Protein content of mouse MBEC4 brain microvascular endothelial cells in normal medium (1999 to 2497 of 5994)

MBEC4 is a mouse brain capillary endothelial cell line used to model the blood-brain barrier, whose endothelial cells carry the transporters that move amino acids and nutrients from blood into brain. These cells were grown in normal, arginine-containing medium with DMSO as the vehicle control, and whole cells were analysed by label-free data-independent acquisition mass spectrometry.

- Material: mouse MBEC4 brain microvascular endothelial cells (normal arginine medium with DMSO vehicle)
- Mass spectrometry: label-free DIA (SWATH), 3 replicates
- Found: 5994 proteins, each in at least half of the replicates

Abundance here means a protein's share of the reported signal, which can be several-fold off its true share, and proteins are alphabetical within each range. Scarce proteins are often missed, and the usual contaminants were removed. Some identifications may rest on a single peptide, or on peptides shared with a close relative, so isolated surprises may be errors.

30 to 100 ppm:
Abcf3 (ATP-binding cassette sub-family F member 3); Abcg2 (Broad substrate specificity ATP-binding cassette transporter ABCG2); Abhd10 (Palmitoyl-protein thioesterase ABHD10, mitochondrial); Abhd12 (Lysophosphatidylserine lipase ABHD12); Acaa1b/Acaa1a (3-ketoacyl-CoA thiolase B, peroxisomal); Acads (Short-chain specific acyl-CoA dehydrogenase, mitochondrial); Acap2 (Arf-GAP with coiled-coil, ANK repeat and PH domain-containing protein 2); Adnp (Activity-dependent neuroprotector homeobox protein); Ado (2-aminoethanethiol dioxygenase); Adpgk (ADP-dependent glucokinase); Adprs (ADP-ribosylhydrolase ARH3); Afg3l2 (Mitochondrial inner membrane m-AAA protease component AFG3L2); Agl (Glycogen debranching enzyme); Ago2/Ago3/Ago1 (Protein argonaute-2); Akap8 (A-kinase anchor protein 8); Akr1b10 (Aldo-keto reductase family 1, member B10 (aldose reductase)).
Aldh16a1 (Aldehyde dehydrogenase family 16 member A1); Alg10b (Dol-P-Glc:Glc(2)Man(9)GlcNAc(2)-PP-Dol alpha-1,2-glucosyltransferase); Amfr (E3 ubiquitin-protein ligase AMFR); Ankle2 (Ankyrin repeat and LEM domain-containing protein 2); Ankrd17 (Ankyrin repeat domain-containing protein 17); Ap3s1 (AP-3 complex subunit sigma-1); Apobec3 (DNA dC->dU-editing enzyme APOBEC-3); Apoo (MICOS complex subunit Mic26); Apool (MICOS complex subunit Mic27); Aqr (RNA helicase aquarius); Araf (Serine/threonine-protein kinase A-Raf); Arfgap1 (ADP-ribosylation factor GTPase-activating protein 1); Arfgap2 (ADP-ribosylation factor GTPase-activating protein 2); Arhgef1 (Rho guanine nucleotide exchange factor 1); Arhgef7/Arhgef6 (Rho guanine nucleotide exchange factor 7); Arl14ep (ARL14 effector protein).
Arl15 (ADP-ribosylation factor-like protein 15); Arl6 (ADP-ribosylation factor-like protein 6); Armc10 (Armadillo repeat-containing protein 10); Armc8 (Armadillo repeat-containing protein 8); Arpin (Arpin); Arsb (Arylsulfatase B); Asf1a (Histone chaperone ASF1A); Ash2l (Set1/Ash2 histone methyltransferase complex subunit ASH2); Atg3 (Ubiquitin-like-conjugating enzyme ATG3); Atg7 (Ubiquitin-like modifier-activating enzyme ATG7); Atl2 (Atlastin-2); Atp13a1 (Endoplasmic reticulum transmembrane helix translocase); Atrx (Transcriptional regulator ATRX); Atxn2 (Ataxin-2); Auh (Methylglutaconyl-CoA hydratase, mitochondrial); Babam2 (BRISC and BRCA1-A complex member 2).
Bag1 (BAG family molecular chaperone regulator 1); Bag2 (BAG family molecular chaperone regulator 2); Bckdha (2-oxoisovalerate dehydrogenase subunit alpha, mitochondrial); Birc6 (Dual E2 ubiquitin-conjugating enzyme/E3 ubiquitin-protein ligase BIRC6); Bms1 (BMS1 homolog, ribosome assembly protein (Yeast)); Brox (BRO1 domain-containing protein BROX); Cand2 (Cullin-associated NEDD8-dissociated protein 2); Carnmt1 (Carnosine N-methyltransferase); Cask (Peripheral plasma membrane protein CASK); Cbl (E3 ubiquitin-protein ligase CBL); Ccdc12 (Coiled-coil domain-containing protein 12); Ccdc22 (Coiled-coil domain-containing protein 22); Ccdc93 (Coiled-coil domain-containing protein 93); Cdc16 (Cell division cycle protein 16 homolog); Cdc34/Ube2r2 (Ubiquitin-conjugating enzyme E2 R1); Cdc73 (Parafibromin).
Cdh2 (Cadherin-2); Cdipt (CDP-diacylglycerol--inositol 3-phosphatidyltransferase); Cdk12 (Cyclin-dependent kinase 12); Cdk4 (Cyclin-dependent kinase 4); Cdk9 (Cyclin-dependent kinase 9); Cep170 (Centrosomal protein of 170 kDa); Cfap20 (Cilia- and flagella-associated protein 20); Chaf1a (Chromatin assembly factor 1 subunit A); Chaf1b (Chromatin assembly factor 1 subunit B); Chmp1a (Charged multivesicular body protein 1a); Chmp2a (Charged multivesicular body protein 2a); Chmp2b (Charged multivesicular body protein 2b); Chmp3 (Charged multivesicular body protein 3); Chmp5 (Charged multivesicular body protein 5); Chordc1 (Cysteine and histidine-rich domain-containing protein 1); Chp1 (Calcineurin B homologous protein 1).
Ckap2 (Cytoskeleton-associated protein 2); Ckap5 (Cytoskeleton-associated protein 5); Clasp1 (CLIP-associating protein 1); Clptm1 (Putative lipid scramblase CLPTM1); Cmtr1 (Cap-specific mRNA (nucleoside-2'-O-)-methyltransferase 1); Cnot10 (CCR4-NOT transcription complex subunit 10); Cnot2 (CCR4-NOT transcription complex subunit 2); Cnot3 (CCR4-NOT transcription complex subunit 3); Cnot9 (CCR4-NOT transcription complex subunit 9); Cog8 (Conserved oligomeric Golgi complex subunit 8); Commd1 (COMM domain-containing protein 1); Commd10 (COMM domain-containing protein 10); Commd2 (COMM domain-containing protein 2); Commd5 (COMM domain-containing protein 5); Cops5 (COP9 signalosome complex subunit 5); Cox6a1 (Cytochrome c oxidase subunit 6A1, mitochondrial).
Cpsf1 (Cleavage and polyadenylation specificity factor subunit 1); Cpsf2 (Cleavage and polyadenylation specificity factor subunit 2); Cpsf3 (Cleavage and polyadenylation specificity factor subunit 3); Cpsf4 (Cleavage and polyadenylation specificity factor subunit 4); Crbn (Protein cereblon); Cript (Cysteine-rich PDZ-binding protein); Crocc (Rootletin); Crtap (Cartilage-associated protein); Crybg3 (Beta/gamma crystallin domain-containing protein 3); Csk (Tyrosine-protein kinase CSK); Csnk1a1 (Casein kinase I isoform alpha); Ctnnbl1 (Beta-catenin-like protein 1); Cwc22 (Pre-mRNA-splicing factor CWC22 homolog); Cwf19l1 (CWF19-like protein 1); Dbt (Lipoamide acyltransferase component of branched-chain alpha-keto acid dehydrogenase complex, mitochondrial); Dck (Deoxycytidine kinase).
Dctpp1 (dCTP pyrophosphatase 1); Ddx18 (ATP-dependent RNA helicase DDX18); Ddx31 (ATP-dependent DNA helicase DDX31); Ddx41 (Probable ATP-dependent RNA helicase DDX41); Ddx47 (Probable ATP-dependent RNA helicase DDX47); Ddx50 (ATP-dependent RNA helicase DDX50); Ddx54 (ATP-dependent RNA helicase DDX54); Dhcr24 (Delta(24)-sterol reductase); Dhcr7 (7-dehydrocholesterol reductase); Dhrs7 (Dehydrogenase/reductase SDR family member 7); Dhrs7b (Dehydrogenase/reductase SDR family member 7B); Dhx30 (ATP-dependent RNA helicase DHX30); Dnajc13 (DnaJ heat shock protein family (Hsp40) member C13); Dohh (Deoxyhypusine hydroxylase); Dpm1 (Dolichol-phosphate mannosyltransferase subunit 1); Dtymk (Thymidylate kinase).
Dusp3 (Dual specificity protein phosphatase 3); Dynlrb1 (Dynein light chain roadblock-type 1); Ebna1bp2 (Probable rRNA-processing protein EBP2); Ece1 (Endothelin-converting enzyme 1); Echdc1 (Ethylmalonyl-CoA decarboxylase); Eef1a2 (Elongation factor 1-alpha 2); Efhd2 (EF-hand domain-containing protein D2); Efl1 (Elongation factor-like GTPase 1); Ehd3/Ehd4 (EH domain-containing protein 3); Eif1a (Eukaryotic translation initiation factor 1A); Eif2b4 (Translation initiation factor eIF2B subunit delta); Eml4 (Echinoderm microtubule-associated protein-like 4); Enoph1 (Enolase-phosphatase E1); Enpp5 (Ectonucleotide pyrophosphatase/phosphodiesterase family member 5); Ensa (Alpha-endosulfine); Epha2 (Ephrin type-A receptor 2).
Epm2aip1 (EPM2A-interacting protein 1); Ergic2 (Endoplasmic reticulum-Golgi intermediate compartment protein 2); Eri1 (3'-5' exoribonuclease 1); Eri3 (ERI1 exoribonuclease 3); Etfdh (Electron transfer flavoprotein-ubiquinone oxidoreductase, mitochondrial); Exoc1 (Exocyst complex component 1); Exosc4 (Exosome complex component RRP41); Exosc6 (Exosome complex component MTR3); Exosc8 (Exosome complex component RRP43); Fads2 (Acyl-CoA 6-desaturase); Faim (Fas apoptotic inhibitory molecule 1); Fam107b (Protein FAM107B); Flot2 (Flotillin-2); Fnta (Protein farnesyltransferase/geranylgeranyltransferase type-1 subunit alpha); Ftl1 (Ferritin light chain 1); Ftsj3 (pre-rRNA 2'-O-ribose RNA methyltransferase FTSJ3).
Fxr2 (RNA-binding protein FXR2); Gaa (Lysosomal alpha-glucosidase); Galk2 (N-acetylgalactosamine kinase); Galm (Galactose mutarotase); Galnt2 (Polypeptide N-acetylgalactosaminyltransferase 2); Gcat (2-amino-3-ketobutyrate coenzyme A ligase, mitochondrial); Gcdh (Glutaryl-CoA dehydrogenase, mitochondrial); Gclc (Glutamate--cysteine ligase catalytic subunit); Gcsh (Glycine cleavage system H protein, mitochondrial); Gemin5 (Gem-associated protein 5); Get4 (Golgi to ER traffic protein 4 homolog); Gga1 (ADP-ribosylation factor-binding protein GGA1); Gins2 (DNA replication complex GINS protein PSF2); Gins3 (DNA replication complex GINS protein PSF3); Glrx5 (Glutaredoxin-related protein 5, mitochondrial); Gltp (Glycolipid transfer protein).
Glyr1 (Cytokine-like nuclear factor N-PAC); Gm10358 (Glyceraldehyde-3-phosphate dehydrogenase); Gmds (GDP-mannose 4,6 dehydratase); Gmppb (Mannose-1-phosphate guanylyltransferase catalytic subunit beta); Gnpda1 (Glucosamine-6-phosphate deaminase 1); Golt1b (Vesicle transport protein GOT1B); Gorasp2 (Golgi reassembly-stacking protein 2); Gpaa1 (GPI-anchor transamidase component GPAA1); Gphn (Gephyrin); Gtf2b (Transcription initiation factor IIB); Gtf2f1 (General transcription factor IIF subunit 1); Gtf3c5 (General transcription factor 3C polypeptide 5); Gtpbp1 (GTP-binding protein 1); Gtse1 (G2 and S phase-expressed protein 1); H1-2 (Histone H1.2); H2-L (H-2 class I histocompatibility antigen, L-D alpha chain).
Hdhd3 (Haloacid dehalogenase-like hydrolase domain-containing protein 3); Hibch (3-hydroxyisobutyryl-CoA hydrolase, mitochondrial); Hs2st1 (Heparan sulfate 2-O-sulfotransferase 1); Hsd17b7 (3-keto-steroid reductase/17-beta-hydroxysteroid dehydrogenase 7); Iars2 (Isoleucine--tRNA ligase, mitochondrial); Ifi204 (Interferon-activable protein 204); Ift22 (Intraflagellar transport protein 22 homolog); Igbp1 (Immunoglobulin-binding protein 1); Ilk (Scaffold protein ILK); Imp4 (U3 small nucleolar ribonucleoprotein protein IMP4); Ints11 (Integrator complex subunit 11); Isg15 (Ubiquitin-like protein ISG15); Itga5 (Integrin alpha-5); Iws1 (Protein IWS1 homolog); Jagn1 (Protein jagunal homolog 1); Jund (Transcription factor JunD).
Kgd4 (Alpha-ketoglutarate dehydrogenase component 4); Kifbp (KIF-binding protein); Kifc1 (Kinesin-like protein KIFC1); Klc1 (Kinesin light chain 1); Lamtor5 (Ragulator complex protein LAMTOR5); Larp4b (La-related protein 4B); Lemd2 (LEM domain-containing protein 2); Lemd3 (Inner nuclear membrane protein Man1); Leo1 (RNA polymerase-associated protein LEO1); Lpcat3 (Lysophospholipid acyltransferase 5); Lsg1 (Large subunit GTPase 1 homolog); Lsm1 (U6 snRNA-associated Sm-like protein LSm1); Lsm12 (Protein LSM12); Lsm14a (Protein LSM14 homolog A); Lsm14b (Protein LSM14 homolog B); Ltn1 (E3 ubiquitin-protein ligase listerin).
Lxn (Latexin); Lyar (Cell growth-regulating nucleolar protein); Lzic (Protein LZIC); Mak16 (Protein MAK16 homolog); Man2b2 (Epididymis-specific alpha-mannosidase); Map2k4 (Dual specificity mitogen-activated protein kinase kinase 4); Map3k20 (Mitogen-activated protein kinase kinase kinase 20); Mapre2 (Microtubule-associated protein RP/EB family member 2); Mark2 (Serine/threonine-protein kinase MARK2); Mbd3 (Methyl-CpG-binding domain protein 3); Mcfd2 (Multiple coagulation factor deficiency protein 2 homolog); Mdc1 (Mediator of DNA damage checkpoint protein 1); Meaf6 (Chromatin modification-related protein MEAF6); Mepce (7SK snRNA methylphosphate capping enzyme); Mettl1 (tRNA (guanine-N(7)-)-methyltransferase); Mia3 (Transport and Golgi organization protein 1 homolog).
Mical1 ([F-actin]-monooxygenase MICAL1); Micall2 (MICAL-like protein 2); Micu2 (Calcium uptake protein 2, mitochondrial); Mms19 (MMS19 nucleotide excision repair protein homolog); Mmut (Methylmalonyl-CoA mutase, mitochondrial); Mpp1 (55 kDa erythrocyte membrane protein); Mri1 (Methylthioribose-1-phosphate isomerase); Mrpl11 (Large ribosomal subunit protein uL11m); Mrpl18 (Large ribosomal subunit protein uL18m); Mrpl37 (Large ribosomal subunit protein mL37); Mrpl4 (Large ribosomal subunit protein uL4m); Mrpl50 (Large ribosomal subunit protein mL50); Mrpl54 (Large ribosomal subunit protein mL54); Mrpl58 (Large ribosomal subunit protein mL62); Mrpl9 (Large ribosomal subunit protein bL9m); Mrps10 (Small ribosomal subunit protein uS10m).
Mrps15 (Small ribosomal subunit protein uS15m); Mrps22 (Small ribosomal subunit protein mS22); Mrps27 (Small ribosomal subunit protein mS27); Mrps5 (Small ribosomal subunit protein uS5m); Msh3 (DNA mismatch repair protein Msh3); Msrb3 (Methionine-R-sulfoxide reductase B3, mitochondrial); Msto1 (Protein misato homolog 1); Mtarc2 (Mitochondrial amidoxime reducing component 2); Mthfsd (Methenyltetrahydrofolate synthase domain-containing protein); Mtx2 (Metaxin-2); Mvd (Diphosphomevalonate decarboxylase); Myo18a (Unconventional myosin-XVIIIa); Naa35 (N-alpha-acetyltransferase 35, NatC auxiliary subunit); Naga (Alpha-N-acetylgalactosaminidase); Ncapg (Non-SMC condensin I complex, subunit G); Ncaph (Condensin complex subunit 2).
Ncbp2 (Nuclear cap-binding protein subunit 2); Nceh1 (Neutral cholesterol ester hydrolase 1); Nck1 (SH2/SH3 adapter protein Nck1); Ncoa5 (Nuclear receptor coactivator 5); Ndufa2 (NADH dehydrogenase [ubiquinone] 1 alpha subcomplex subunit 2); Ndufaf2 (NADH dehydrogenase [ubiquinone] 1 alpha subcomplex assembly factor 2); Ndufb1 (NADH dehydrogenase [ubiquinone] 1 beta subcomplex subunit 1); Ndufb5 (NADH dehydrogenase [ubiquinone] 1 beta subcomplex subunit 5, mitochondrial); Ndufb6 (NADH dehydrogenase [ubiquinone] 1 beta subcomplex subunit 6); Ndufb8 (NADH dehydrogenase [ubiquinone] 1 beta subcomplex subunit 8, mitochondrial); Nek7 (Serine/threonine-protein kinase Nek7); Nfib (Nuclear factor 1 B-type); Nfu1 (NFU1 iron-sulfur cluster scaffold homolog, mitochondrial); Ngdn (Neuroguidin); Nifk (MKI67 FHA domain-interacting nucleolar phosphoprotein); Nipsnap2 (Protein NipSnap homolog 2).
Nipsnap3b (Protein NipSnap homolog 3B); Noc2l (Nucleolar complex protein 2 homolog); Nol10 (Nucleolar protein 10); Nol11 (Nucleolar protein 11); Npc1 (NPC intracellular cholesterol transporter 1); Nradd (Death domain-containing membrane protein NRADD); Nrf1 (Nuclear respiratory factor 1); Nt5dc1 (5'-nucleotidase domain-containing protein 1); Nt5dc3 (5'-nucleotidase domain-containing protein 3); Nubp2 (Cytosolic Fe-S cluster assembly factor NUBP2); Nudt2 (Bis(5'-nucleosyl)-tetraphosphatase [asymmetrical]); Numb (Protein numb homolog); Nup153 (Nuclear pore complex protein Nup153); Nup58 (Nucleoporin p58/p45); Nup85 (Nuclear pore complex protein Nup85); Nup88 (Nuclear pore complex protein Nup88).
Nvl (Nuclear valosin-containing protein-like); Ogfr (Opioid growth factor receptor); Ormdl3/Ormdl2 (ORM1-like protein 3); Pabpn1 (Polyadenylate-binding protein 2); Paf1 (RNA polymerase II-associated factor 1 homolog); Palm (Paralemmin-1); Pbk (Lymphokine-activated killer T-cell-originated protein kinase); Pclaf (PCNA-associated factor); Pcm1 (Pericentriolar material 1 protein); Pdcl3 (Phosducin-like protein 3); Pdhx (Pyruvate dehydrogenase protein X component, mitochondrial); Pds5b (Sister chromatid cohesion protein PDS5 homolog B); Pef1 (Peflin); Pelp1 (Proline-, glutamic acid- and leucine-rich protein 1); Pepd (Xaa-Pro dipeptidase); Pfdn5 (Prefoldin subunit 5).
Pfkm (ATP-dependent 6-phosphofructokinase, muscle type); Pggt1b (Geranylgeranyl transferase type-1 subunit beta); Pgm3 (Phosphoacetylglucosamine mutase); Phax (Phosphorylated adapter RNA export protein); Phf6 (PHD finger protein 6); Phldb1 (Pleckstrin homology-like domain family B member 1); Pi4kb (Phosphatidylinositol 4-kinase beta); Pigt (GPI-anchor transamidase component PIGT); Pin4 (Peptidyl-prolyl cis-trans isomerase NIMA-interacting 4); Pip4p2 (Type 2 phosphatidylinositol 4,5-bisphosphate 4-phosphatase); Pip5k1c/Pip5k1a (Phosphatidylinositol 4-phosphate 5-kinase type-1 gamma); Pla2g15 (Lysosomal phospholipase A and acyltransferase); Plbd2 (Putative phospholipase B-like 2); Plscr1 (Phospholipid scramblase 1); Pmvk (Phosphomevalonate kinase); Pnpt1 (Polyribonucleotide nucleotidyltransferase 1, mitochondrial).
Polr1c (DNA-directed RNA polymerases I and III subunit RPAC1); Polr1d (DNA-directed RNA polymerases I and III subunit RPAC2); Polr2d (DNA-directed RNA polymerase II subunit RPB4); Polr2e (DNA-directed RNA polymerases I, II, and III subunit RPABC1); Polr2h (DNA-directed RNA polymerases I, II, and III subunit RPABC3); Pon2 (Serum paraoxonase/arylesterase 2); Pop1 (Processing of 1, ribonuclease P/MRP family, (S. cerevisiae)); Ppat (Amidophosphoribosyltransferase); Ppp1r2 (Protein phosphatase inhibitor 2); Ppp4c (Serine/threonine-protein phosphatase 4 catalytic subunit); Ppp4r1 (Serine/threonine-protein phosphatase 4 regulatory subunit 1); Ppp4r3a/Ppp4r3b (Serine/threonine-protein phosphatase 4 regulatory subunit 3A); Ppp6r3 (Serine/threonine-protein phosphatase 6 regulatory subunit 3); Preb (Guanine nucleotide-exchange factor SEC12); Prpf4 (U4/U6 small nuclear ribonucleoprotein Prp4); Psmf1 (Proteasome inhibitor PI31 subunit).
Psmg3 (Proteasome assembly chaperone 3); Ptgr3 (Prostaglandin reductase-3); Ptpn23 (Tyrosine-protein phosphatase non-receptor type 23); Ptrhd1 (Putative peptidyl-tRNA hydrolase PTRHD1); Pura (Transcriptional activator protein Pur-alpha); Pwp2 (Periodic tryptophan protein 2 homolog); Pxn (Paxillin); Pym1 (Partner of Y14 and mago); Rab34 (Ras-related protein Rab-34); Rab3gap1 (Rab3 GTPase-activating protein catalytic subunit); Rabif (Guanine nucleotide exchange factor MSS4); Rbm22 (Pre-mRNA-splicing factor RBM22); Rbm27 (RNA-binding protein 27); Rbm42 (RNA-binding protein 42); Rbm4b/Rbm4 (RNA-binding protein 4B); Rbm5/Rbm10 (RNA-binding protein 5).
Rcn2 (Reticulocalbin-2); Reep5 (Receptor expression-enhancing protein 5); Relch (RAB11-binding protein RELCH); Rer1 (Protein RER1); Rfc1 (Replication factor C subunit 1); Rin1 (Ras and Rab interactor 1); Riok3 (Serine/threonine-protein kinase RIO3); Romo1 (Reactive oxygen species modulator 1); Rpf2 (Ribosome production factor 2 homolog); Rpia (Ribose-5-phosphate isomerase); Rprd1a (Regulation of nuclear pre-mRNA domain-containing protein 1A); Rragb/Rraga (Ras-related GTP-binding protein B); Rrm2 (Ribonucleoside-diphosphate reductase subunit M2); Rrp1 (Ribosomal RNA processing protein 1 homolog A); Rrp15 (RRP15-like protein); Rtf1 (RNA polymerase-associated protein RTF1 homolog).
Rwdd4 (RWD domain-containing protein 4); Sap30bp (SAP30-binding protein); Scamp3 (Secretory carrier-associated membrane protein 3); Sccpdh (Saccharopine dehydrogenase-like oxidoreductase); Sco2 (Protein SCO2 homolog, mitochondrial); Sdhc (Succinate dehydrogenase cytochrome b560 subunit, mitochondrial); Sec24b (Sec24 related gene family, member B (S. cerevisiae)); Sec24c (Sec24 related gene family, member C (S. cerevisiae)); Sf3b5 (Splicing factor 3B subunit 5); Sh3glb1 (Endophilin-B1); Skic8 (Superkiller complex protein 8); Slc1a4 (Neutral amino acid transporter A); Slc25a20 (Mitochondrial carnitine/acylcarnitine carrier protein); Slc29a1 (Equilibrative nucleoside transporter 1); Slc7a1 (High affinity cationic amino acid transporter 1); Slx9 (Ribosome biogenesis protein SLX9 homolog).
Smad2 (Mothers against decapentaplegic homolog 2); Smarcd3 (SWI/SNF-related matrix-associated actin-dependent regulator of chromatin subfamily D member 3); Smarce1 (SWI/SNF-related matrix-associated actin-dependent regulator of chromatin subfamily E member 1); Smn1 (Survival motor neuron protein); Smu1 (WD40 repeat-containing protein SMU1); Smyd5 (Protein-lysine N-trimethyltransferase SMYD5); Snrpg (Small nuclear ribonucleoprotein G); Snx18 (Sorting nexin-18); Snx27 (Sorting nexin-27); Snx5 (Sorting nexin-5); Spag9 (C-Jun-amino-terminal kinase-interacting protein 4); Spcs1 (Signal peptidase complex subunit 1); Spg21 (Maspardin); Spg7 (Mitochondrial inner membrane m-AAA protease component paraplegin); Sptlc1 (Serine palmitoyltransferase 1); Sptlc2 (Serine palmitoyltransferase 2).
Srp9 (Signal recognition particle 9 kDa protein); Stag2/Stag1 (Cohesin subunit SA-2); Stat3 (Signal transducer and activator of transcription 3); Stau1 (Double-stranded RNA-binding protein Staufen homolog 1); Stim1 (Stromal interaction molecule 1); Stk3 (Serine/threonine-protein kinase 3); Stk38 (Serine/threonine-protein kinase 38); Strn (Striatin); Strn3 (Striatin-3); Strn4 (Striatin-4); Stx18 (Syntaxin-18); Supt6h (Transcription elongation factor SPT6); Swap70 (Switch-associated protein 70); Swi5 (DNA repair protein SWI5 homolog); Syne1 (Nesprin-1); Tapbp (Tapasin).
Tbrg4 (FAST kinase domain-containing protein 4); Tdrd3 (Tudor domain-containing protein 3); Tefm (Transcription elongation factor, mitochondrial); Tex30 (Testis-expressed protein 30); Tfip11 (Tuftelin-interacting protein 11); Thoc1 (THO complex subunit 1); Thoc2 (THO complex subunit 2); Thumpd3 (tRNA (guanine(6)-N(2))-methyltransferase THUMP3); Tmed2 (Transmembrane emp24 domain-containing protein 2); Tmem106b (Transmembrane protein 106B); Tmem109 (Voltage-gated monoatomic cation channel TMEM109); Tmem123 (Porimin); Tmem214 (Transmembrane protein 214); Tmlhe (Trimethyllysine dioxygenase, mitochondrial); Tmprss7 (Transmembrane protease serine 7); Tns2 (Tensin-2).
Tomm20 (Mitochondrial import receptor subunit TOM20 homolog); Tomm34 (Mitochondrial import receptor subunit TOM34); Tor1b (Torsin-1B); Tpd52 (Tumor protein D52); Tra2a (Transformer-2 protein homolog alpha); Tram1 (Translocating chain-associated membrane protein 1); Trappc4 (Trafficking protein particle complex subunit 4); Trip10 (Cdc42-interacting protein 4); Tsc22d3 (TSC22 domain family protein 3); Tspan31 (Tetraspanin-31); Ttc23l (Tetratricopeptide repeat protein 23-like); Twf2 (Twinfilin-2); Txndc9 (Thioredoxin domain-containing protein 9); U2surp (U2 snRNP-associated SURP motif-containing protein); Uba5 (Ubiquitin-like modifier-activating enzyme 5); Ube4b (Ubiquitin conjugation factor E4 B).
Ubxn7 (UBX domain-containing protein 7); Uchl1 (Ubiquitin carboxyl-terminal hydrolase isozyme L1); Uhrf1 (E3 ubiquitin-protein ligase UHRF1); Unc119b/Unc119 (Protein unc-119 homolog B); Unc45a (Protein unc-45 homolog A); Utp15 (U3 small nucleolar RNA-associated protein 15 homolog); Utp4 (U3 small nucleolar RNA-associated protein 4 homolog); Utrn (Utrophin); Vac14 (Protein VAC14 homolog); Vamp2/Vamp3 (Vesicle-associated membrane protein 2); Vamp8 (Vesicle-associated membrane protein 8); Vasp (Vasodilator-stimulated phosphoprotein); Vkorc1 (Vitamin K epoxide reductase complex subunit 1); Vps51 (Vacuolar protein sorting-associated protein 51 homolog); Vti1b (Vesicle transport through interaction with t-SNAREs homolog 1B); Vwa5a (von Willebrand factor A domain-containing protein 5A).
Washc1 (WASH complex subunit 1); Wasl (Actin nucleation-promoting factor WASL); Wbp2 (WW domain-binding protein 2); Wdr18 (WD repeat-containing protein 18); Wdr26 (WD repeat-containing protein 26); Wdr33 (pre-mRNA 3' end processing protein WDR33); Wdr6 (tRNA (34-2'-O)-methyltransferase regulator WDR6); Wdr70 (WD repeat-containing protein 70); Wnk1 (Serine/threonine-protein kinase WNK1); Xpo7 (Exportin-7); Xrcc6 (X-ray repair cross-complementing protein 6); Ythdf3/Ythdf1 (YTH domain-containing family protein 3); Zc2hc1a (Zinc finger C2HC domain-containing protein 1A); Zcchc8 (Zinc finger CCHC domain-containing protein 8); Znf148 (Zinc finger protein 148); Znf598 (E3 ubiquitin-protein ligase ZNF598).
Zng1 (Zinc-regulated GTPase metalloprotein activator 1); Zpr1 (Zinc finger protein ZPR1); Zwint (Outer kinetochore KNL1 complex subunit ZWINT).